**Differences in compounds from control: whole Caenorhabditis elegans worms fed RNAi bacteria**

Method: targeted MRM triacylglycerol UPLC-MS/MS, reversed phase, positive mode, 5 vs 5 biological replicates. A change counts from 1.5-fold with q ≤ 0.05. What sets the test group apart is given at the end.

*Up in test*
{"compound": "TG 16:0_16:1_18:2", "factor": "2.8×", "replicates agreeing": "5/5"}
{"compound": "TG 16:1_18:0_18:2", "factor": "1.9×", "replicates agreeing": "5/5"}
{"compound": "TG 16:1_16:1_18:1", "factor": "1.9×", "replicates agreeing": "5/5"}
{"compound": "TG 16:0_18:1_18:2", "factor": "1.8×", "replicates agreeing": "5/5"}
{"compound": "TG 16:0_16:0_18:2", "factor": "1.6×", "replicates agreeing": "5/5"}
{"compound": "TG 16:0_16:1_16:1", "factor": "1.6×", "replicates agreeing": "5/5"}
{"compound": "TG 16:1_18:1_18:2", "factor": "1.6×", "replicates agreeing": "5/5"}

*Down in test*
{"name": "TG 18:0_18:0_20:5", "factor": "2.9×", "replicates agreeing": "5/5"}
{"name": "TG 18:1_20:5_20:5", "factor": "2.3×", "replicates agreeing": "5/5"}
{"name": "TG 18:0_20:4_20:5", "factor": "2.2×", "replicates agreeing": "5/5"}
{"name": "TG 16:0_18:0_20:4", "factor": "2.1×", "replicates agreeing": "5/5"}
{"name": "TG 18:1_20:3_20:5", "factor": "2×", "replicates agreeing": "5/5"}
{"name": "TG 18:0_20:3_20:5", "factor": "2×", "replicates agreeing": "5/5"}
{"name": "TG 18:0_18:0_18:1", "factor": "2×", "replicates agreeing": "5/5"}
{"name": "TG 18:0_20:5_20:5", "factor": "2×", "replicates agreeing": "5/5"}
{"name": "TG 16:0_18:0_20:3", "factor": "1.7×", "replicates agreeing": "5/5"}
{"name": "TG 18:0_18:2_20:3", "factor": "1.6×", "replicates agreeing": "5/5"}

The two groups: tif-IA RNAi vs control RNAi, day 12 of adulthood. C. elegans were fed bacteria expressing double-stranded RNA against tif-IA or a control sequence for two generations and collected as whole worms on day 12 of adulthood. TIF-IA is needed for RNA polymerase I to initiate pre-rRNA transcription, so its knockdown restrains ribosome biogenesis, a manipulation the study links to preserved mitochondrial function and longer life. Triacylglycerols were measured by targeted LC-MS/MS.

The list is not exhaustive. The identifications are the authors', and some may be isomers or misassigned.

Old tif-IA worms keep more triacylglycerols built from palmitic, palmitoleic and linoleic acids and fewer that carry one or two C20 polyunsaturated chains, such as 18:1/20:5/20:5 and 18:0/20:4/20:5. This is the same pattern that separates younger from older control worms, so much of the difference reflects slower age-related remodelling of stored fat rather than a profile unique to the knockdown.